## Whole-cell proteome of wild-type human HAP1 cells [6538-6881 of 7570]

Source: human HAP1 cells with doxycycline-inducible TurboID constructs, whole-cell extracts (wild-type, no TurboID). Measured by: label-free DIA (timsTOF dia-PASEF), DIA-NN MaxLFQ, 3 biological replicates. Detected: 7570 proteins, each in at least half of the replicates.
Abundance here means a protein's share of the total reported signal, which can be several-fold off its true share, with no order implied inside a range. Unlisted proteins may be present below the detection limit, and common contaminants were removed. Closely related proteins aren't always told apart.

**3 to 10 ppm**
Gene name,Name
ABCA3,Phospholipid-transporting ATPase ABCA3
ABHD16A,Phosphatidylserine lipase ABHD16A
ACP6,Lysophosphatidic acid phosphatase type 6
ACSS1,"Acetyl-coenzyme A synthetase 2-like, mitochondrial"
AFG1L,AFG1-like ATPase
AGGF1,Angiogenic factor with G patch and FHA domains 1
AGPAT2,1-acyl-sn-glycerol-3-phosphate acyltransferase beta
AKTIP,AKT-interacting protein
ALDH1A3,Retinaldehyde dehydrogenase 3
ALKBH1,Nucleic acid dioxygenase ALKBH1
ALKBH6,Probable RNA/DNA demethylase ALKBH6
ALS2,Alsin
AMOTL1,Angiomotin-like protein 1
AP5B1,AP-5 complex subunit beta-1
AP5Z1,AP-5 complex subunit zeta-1
ARHGAP8,Rho GTPase-activating protein 8
ARHGEF16,Rho guanine nucleotide exchange factor 16
ARHGEF26,Rho guanine nucleotide exchange factor 26
ARL6,ADP-ribosylation factor-like protein 6
ARLN,Sarcoplasmic/endoplasmic reticulum calcium ATPase regulator ARLN
ARSK,Arylsulfatase K
ASB8,Ankyrin repeat and SOCS box protein 8
ASH1L,Histone-lysine N-methyltransferase ASH1L
ASNSD1,Asparagine synthetase domain-containing protein 1
ASXL2,Putative Polycomb group protein ASXL2
ATAD5,ATPase family AAA domain-containing protein 5
ATG12,Ubiquitin-like protein ATG12
ATP1A3,Sodium/potassium-transporting ATPase subunit alpha-3
ATP2B3,Plasma membrane calcium-transporting ATPase 3
AUNIP,Aurora kinase A- and ninein-interacting protein
AZI2,5-azacytidine-induced protein 2
B9D1,B9 domain-containing protein 1
BCL11A,BCL11 transcription factor A
BCL2L12,Bcl-2-like protein 12
BCL9L,B-cell CLL/lymphoma 9-like protein
BRD9,Bromodomain-containing protein 9
C18orf32,UPF0729 protein C18orf32
C1GALT1,Glycoprotein-N-acetylgalactosamine 3-beta-galactosyltransferase 1
C3,Complement C3
CA5B,"Carbonic anhydrase 5B, mitochondrial"
CCDC102A,Coiled-coil domain-containing protein 102A
CCDC167,Coiled-coil domain-containing protein 167
CCDC186,Coiled-coil domain-containing protein 186
CD55,Complement decay-accelerating factor
CD58,Lymphocyte function-associated antigen 3
CD81,CD81 antigen
CDC25A,M-phase inducer phosphatase 1
CDK17,Cyclin-dependent kinase 17
CDPF1,Cysteine-rich DPF motif domain-containing protein 1
CDT1,DNA replication factor Cdt1
CEP152,Centrosomal protein of 152 kDa
CEP63,Centrosomal protein of 63 kDa
CHD6,Chromodomain-helicase-DNA-binding protein 6
CHPF,Chondroitin sulfate synthase 2
CHTF8,Chromosome transmission fidelity protein 8 homolog
CIAO3,Cytosolic iron-sulfur assembly component 3
CLK4,Dual specificity protein kinase CLK4
CLUAP1,Clusterin-associated protein 1
CLYBL,"Citramalyl-CoA lyase, mitochondrial"
CNOT6,CCR4-NOT transcription complex subunit 6
CNTLN,Centlein
COQ6,"Ubiquinone biosynthesis monooxygenase COQ6, mitochondrial"
COQ8A,"Atypical kinase COQ8A, mitochondrial"
CPEB2,Cytoplasmic polyadenylation element-binding protein 2
CPLX1,Complexin-1
CRACD,Capping protein-inhibiting regulator of actin dynamics
CRACR2A,EF-hand calcium-binding domain-containing protein 4B
CSNK1G3,Casein kinase I isoform gamma-3
CYTH1,Cytohesin-1
DCAF10,DDB1- and CUL4-associated factor 10
DCAF12,DDB1- and CUL4-associated factor 12
DDX11,ATP-dependent DNA helicase DDX11
DHRS13,Dehydrogenase/reductase SDR family member 13
DIP2A,Disco-interacting protein 2 homolog A
DMAC1,Distal membrane-arm assembly complex protein 1
DMWD,Dystrophia myotonica WD repeat-containing protein
DNAJC1,DnaJ homolog subfamily C member 1
DNAJC24,DnaJ homolog subfamily C member 24
DOCK6,Dedicator of cytokinesis protein 6
DPYSL3,Dihydropyrimidinase-related protein 3
DVL1,Segment polarity protein dishevelled homolog DVL-1
DYNC2I1,Cytoplasmic dynein 2 intermediate chain 1
EEF1AKMT1,EEF1A lysine methyltransferase 1
EEPD1,Endonuclease/exonuclease/phosphatase family domain-containing protein 1
EFCAB14,EF-hand calcium-binding domain-containing protein 14
EFR3A,Protein EFR3 homolog A
EHD2,EH domain-containing protein 2
ENO3,Beta-enolase
ENPP4,Bis(5'-adenosyl)-triphosphatase ENPP4
EP400P1,Putative EP400-like protein
EPHB4,Ephrin type-B receptor 4
ERCC5,DNA excision repair protein ERCC-5
ESRRA,Steroid hormone receptor ERR1
EVL,Ena/VASP-like protein
F3,Tissue factor
FAAP24,Fanconi anemia core complex-associated protein 24
FAM185A,Protein FAM185A
FAM234A,Protein FAM234A
FAM241B,Protein FAM241B
FAM3A,Protein FAM3A
FANCL,E3 ubiquitin-protein ligase FANCL
FASTKD3,"FAST kinase domain-containing protein 3, mitochondrial"
FBXL20,F-box/LRR-repeat protein 20
FBXO4,F-box only protein 4
FDX2,"Ferredoxin-2, mitochondrial"
FGFR1OP2,FGFR1 oncogene partner 2
FGFR4,Fibroblast growth factor receptor 4
FIG4,Polyphosphoinositide phosphatase
FIZ1,Flt3-interacting zinc finger protein 1
FKRP,Ribitol 5-phosphate transferase FKRP
FLYWCH1,FLYWCH-type zinc finger-containing protein 1
FUCA2,Plasma alpha-L-fucosidase
FYN,Tyrosine-protein kinase Fyn
GASK1B,Golgi-associated kinase 1B
GATAD1,GATA zinc finger domain-containing protein 1
GDAP1,Ganglioside-induced differentiation-associated protein 1
GHDC,GH3 domain-containing protein
GLRX2,"Glutaredoxin-2, mitochondrial"
GNAZ,Guanine nucleotide-binding protein G(z) subunit alpha
GORASP1,Golgi reassembly-stacking protein 1
GPAM,"Glycerol-3-phosphate acyltransferase 1, mitochondrial"
GPAT4,Glycerol-3-phosphate acyltransferase 4
GPR108,Protein GPR108
GSDME,Gasdermin-E
GUCY1B1,Guanylate cyclase soluble subunit beta-1
HASPIN,Serine/threonine-protein kinase haspin
HBQ1,Hemoglobin subunit theta-1
HDAC7,Histone deacetylase 7
HEMK2,Methyltransferase HEMK2
IFT46,Intraflagellar transport protein 46 homolog
IL17RA,Interleukin-17 receptor A
ING1,Inhibitor of growth protein 1
INO80,Chromatin-remodeling ATPase INO80
INO80B,INO80 complex subunit B
INPP5K,Inositol polyphosphate 5-phosphatase K
JMJD4,2-oxoglutarate and iron-dependent oxygenase JMJD4
JUNB,Transcription factor JunB
KAT2A,Histone acetyltransferase KAT2A
KATNBL1,KATNB1-like protein 1
KBTBD4,Kelch repeat and BTB domain-containing protein 4
KHNYN,Protein KHNYN
KIAA0586,Protein TALPID3
KIAA1191,Putative monooxygenase p33MONOX
KIF13A,Kinesin-like protein KIF13A
KLHL15,Kelch-like protein 15
KLHL20,Kelch-like protein 20
KLHL25,Kelch-like protein 25
KMT5C,Histone-lysine N-methyltransferase KMT5C
KPNA5,Importin subunit alpha-6
KRAS,GTPase KRas
KRIT1,Krev interaction trapped protein 1
KSR1,Kinase suppressor of Ras 1
LDB2,LIM domain-binding protein 2
LETMD1,LETM1 domain-containing protein 1
LIAS,"Lipoyl synthase, mitochondrial"
LIN28A,Protein lin-28 homolog A
LIN37,Protein lin-37 homolog
LIPE,Hormone-sensitive lipase
LMF2,Lipase maturation factor 2
LPCAT3,Lysophospholipid acyltransferase 5
LPIN3,Phosphatidate phosphatase LPIN3
LRCH4,Leucine-rich repeat and calponin homology domain-containing protein 4
LRRC8D,Volume-regulated anion channel subunit LRRC8D
LRRCC1,Leucine-rich repeat and coiled-coil domain-containing protein 1
LSM11,U7 snRNA-associated Sm-like protein LSm11
LTO1,Protein LTO1 homolog
MAF1,Repressor of RNA polymerase III transcription MAF1 homolog
MAGI3,"Membrane-associated guanylate kinase, WW and PDZ domain-containing protein 3"
MALSU1,Mitochondrial assembly of ribosomal large subunit protein 1
MBTPS1,Membrane-bound transcription factor site-1 protease
METTL6,tRNA N(3)-cytidine methyltransferase METTL6
MEX3B,RNA-binding protein MEX3B
MFAP3,Microfibril-associated glycoprotein 3
MFHAS1,Malignant fibrous histiocytoma-amplified sequence 1
MGAT5,"Alpha-1,6-mannosylglycoprotein 6-beta-N-acetylglucosaminyltransferase A"
MIA2,Melanoma inhibitory activity protein 2
MSL2,E3 ubiquitin-protein ligase MSL2
MTERF1,"Transcription termination factor 1, mitochondrial"
MTFMT,"Methionyl-tRNA formyltransferase, mitochondrial"
MTIF3,"Translation initiation factor IF-3, mitochondrial"
MTRF1L,"Peptide chain release factor 1-like, mitochondrial"
MUL1,Mitochondrial ubiquitin ligase activator of NFKB 1
MVP,Major vault protein
MXRA7,Matrix-remodeling-associated protein 7
MYC,Myc proto-oncogene protein
NAPB,Beta-soluble NSF attachment protein
NAT14,Probable N-acetyltransferase 14
NBDY,Negative regulator of P-body association
NBEAL2,Neurobeachin-like protein 2
NCR3LG1,Natural cytotoxicity triggering receptor 3 ligand 1
NDRG1,Protein NDRG1
NFAT5,Nuclear factor of activated T-cells 5
NFKBIL1,NF-kappa-B inhibitor-like protein 1
NFXL1,NF-X1-type zinc finger protein NFXL1
NGRN,Neugrin
NME6,Nucleoside diphosphate kinase 6
NMT2,Glycylpeptide N-tetradecanoyltransferase 2
NPDC1,Neural proliferation differentiation and control protein 1
NRGN,Neurogranin
NRM,Nurim
NUS1,Dehydrodolichyl diphosphate synthase complex subunit NUS1
NXT2,NTF2-related export protein 2
PABIR1,PPP2R1A-PPP2R2A-interacting phosphatase regulator 1
PAFAH2,"Platelet-activating factor acetylhydrolase 2, cytoplasmic"
PBLD,Phenazine biosynthesis-like domain-containing protein
PBX3,Pre-B-cell leukemia transcription factor 3
PCMTD2,Protein-L-isoaspartate O-methyltransferase domain-containing protein 2
PDZD8,PDZ domain-containing protein 8
PELI2,E3 ubiquitin-protein ligase pellino homolog 2
PGM5,Phosphoglucomutase-like protein 5
PHAF1,Phagosome assembly factor 1
PHC1,Polyhomeotic-like protein 1
PHLPP1,PH domain leucine-rich repeat-containing protein phosphatase 1
PIK3C2B,Phosphatidylinositol 4-phosphate 3-kinase C2 domain-containing subunit beta
PJA1,E3 ubiquitin-protein ligase Praja-1
PKN3,Serine/threonine-protein kinase N3
PLCB1,"1-phosphatidylinositol 4,5-bisphosphate phosphodiesterase beta-1"
PLEKHA1,Pleckstrin homology domain-containing family A member 1
PLEKHH3,Pleckstrin homology domain-containing family H member 3
PNPLA6,Patatin-like phospholipase domain-containing protein 6
PODXL2,Podocalyxin-like protein 2
POM121C,Nuclear envelope pore membrane protein POM 121C
POMGNT2,"Protein O-linked-mannose beta-1,4-N-acetylglucosaminyltransferase 2"
PPP1R12C,Protein phosphatase 1 regulatory subunit 12C
PPP1R35,Protein phosphatase 1 regulatory subunit 35
PPP1R3D,Protein phosphatase 1 regulatory subunit 3D
PPP2R3C,Serine/threonine-protein phosphatase 2A regulatory subunit B'' subunit gamma
PPP4R4,Serine/threonine-protein phosphatase 4 regulatory subunit 4
PRKRIP1,PRKR-interacting protein 1
PRXL2A,Peroxiredoxin-like 2A
PTDSS1,Phosphatidylserine synthase 1
PTDSS2,Phosphatidylserine synthase 2
PWWP2A,PWWP domain-containing protein 2A
R3HDM2,R3H domain-containing protein 2
R3HDM4,R3H domain-containing protein 4
RAB3IP,Rab-3A-interacting protein
RAB43,Ras-related protein Rab-43
RAB4B,Ras-related protein Rab-4B
RASSF2,Ras association domain-containing protein 2
RBFA,"Putative ribosome-binding factor A, mitochondrial"
RCOR2,REST corepressor 2
REXO1,RNA exonuclease 1 homolog
RFX5,DNA-binding protein RFX5
RIC1,Guanine nucleotide exchange factor subunit RIC1
RNASEL,2-5A-dependent ribonuclease
RNF6,E3 ubiquitin-protein ligase RNF6
RSAD1,"Radical S-adenosyl methionine domain-containing protein 1, mitochondrial"
RSPRY1,RING finger and SPRY domain-containing protein 1
RUNDC1,RUN domain-containing protein 1
SAMD11,Sterile alpha motif domain-containing protein 11
SCARF2,Scavenger receptor class F member 2
SCYL3,Protein-associating with the carboxyl-terminal domain of ezrin
SDHD,"Succinate dehydrogenase [ubiquinone] cytochrome b small subunit, mitochondrial"
SELENOT,Thioredoxin reductase-like selenoprotein T
SERPINB8,Serpin B8
SETD1B,Histone-lysine N-methyltransferase SETD1B
SEZ6L2,Seizure 6-like protein 2
SFR1,Swi5-dependent recombination DNA repair protein 1 homolog
SGK3,Serine/threonine-protein kinase Sgk3
SH3BP5L,SH3 domain-binding protein 5-like
SH3D19,SH3 domain-containing protein 19
SHROOM3,Protein Shroom3
SIX4,Homeobox protein SIX4
SLC20A1,Sodium-dependent phosphate transporter 1
SLC27A3,Long-chain fatty acid transport protein 3
SLC33A1,Acetyl-coenzyme A transporter 1
SLC35F2,Solute carrier family 35 member F2
SLC39A7,Zinc transporter SLC39A7
SMIM26,Small integral membrane protein 26
SMYD4,Protein-lysine N-methyltransferase SMYD4
SNAPC3,snRNA-activating protein complex subunit 3
SNRNP35,U11/U12 small nuclear ribonucleoprotein 35 kDa protein
SORBS1,Sorbin and SH3 domain-containing protein 1
SOX13,Transcription factor SOX-13
SP2,Transcription factor Sp2
SPATA20,Spermatogenesis-associated protein 20
SPIN4,Spindlin-4
SQOR,"Sulfide:quinone oxidoreductase, mitochondrial"
SREBF2,Sterol regulatory element-binding protein 2
SRSF12,Serine/arginine-rich splicing factor 12
SRSF8,Serine/arginine-rich splicing factor 8
SS18L1,Calcium-responsive transactivator
SSBP3,Single-stranded DNA-binding protein 3
STAT6,Signal transducer and activator of transcription 6
STBD1,Starch-binding domain-containing protein 1
STIM2,Stromal interaction molecule 2
STYX,Serine/threonine/tyrosine-interacting protein
SUN1,SUN domain-containing protein 1
SWSAP1,ATPase SWSAP1
SYTL4,Synaptotagmin-like protein 4
TACC2,Transforming acidic coiled-coil-containing protein 2
TAF1A,TATA box-binding protein-associated factor RNA polymerase I subunit A
TAF1B,TATA box-binding protein-associated factor RNA polymerase I subunit B
TAP2,Antigen peptide transporter 2
TBX5,T-box transcription factor TBX5
TCF7L1,Transcription factor 7-like 1
TCIRG1,V-type proton ATPase 116 kDa subunit a 3
TCTN3,Tectonic-3
TDRKH,Tudor and KH domain-containing protein
TEAD4,Transcriptional enhancer factor TEF-3
TECPR1,Tectonin beta-propeller repeat-containing protein 1
TIFA,TRAF-interacting protein with FHA domain-containing protein A
TM7SF2,Delta(14)-sterol reductase TM7SF2
TMEM135,Transmembrane protein 135
TMEM181,Transmembrane protein 181
TMEM223,Transmembrane protein 223
TMEM245,Transmembrane protein 245
TMEM38B,Trimeric intracellular cation channel type B
TMOD1,Tropomodulin-1
TOPORS,E3 ubiquitin-protein ligase Topors
TPST1,Protein-tyrosine sulfotransferase 1
TRAF3,TNF receptor-associated factor 3
TRAF5,TNF receptor-associated factor 5
TRDMT1,tRNA (cytosine(38)-C(5))-methyltransferase
TRIM37,E3 ubiquitin-protein ligase TRIM37
TRIM54,Tripartite motif-containing protein 54
TRIM58,E3 ubiquitin-protein ligase TRIM58
TRMT10A,tRNA methyltransferase 10 homolog A
TSC1,Hamartin
TSEN2,tRNA-splicing endonuclease subunit Sen2
TTC17,Tetratricopeptide repeat protein 17
TTC7A,Tetratricopeptide repeat protein 7A
TYK2,Non-receptor tyrosine-protein kinase TYK2
UBAC2,Ubiquitin-associated domain-containing protein 2
USP46,Ubiquitin carboxyl-terminal hydrolase 46
VAMP4,Vesicle-associated membrane protein 4
VPS13D,Intermembrane lipid transfer protein VPS13D
WASHC2C,WASH complex subunit 2C
WDTC1,WD and tetratricopeptide repeats protein 1
WFS1,Wolframin
WHAMM,"WASP homolog-associated protein with actin, membranes and microtubules"
XPR1,Solute carrier family 53 member 1
YY1AP1,YY1-associated protein 1
ZBTB1,Zinc finger and BTB domain-containing protein 1
ZBTB21,Zinc finger and BTB domain-containing protein 21
ZBTB40,Zinc finger and BTB domain-containing protein 40
ZBTB9,Zinc finger and BTB domain-containing protein 9
ZCCHC2,Zinc finger CCHC domain-containing protein 2
ZDHHC17,Palmitoyltransferase ZDHHC17
ZFHX4,Zinc finger homeobox protein 4
ZFYVE26,Zinc finger FYVE domain-containing protein 26
ZFYVE9,Zinc finger FYVE domain-containing protein 9
ZMYM6,Zinc finger MYM-type protein 6
ZNF689,Zinc finger protein 689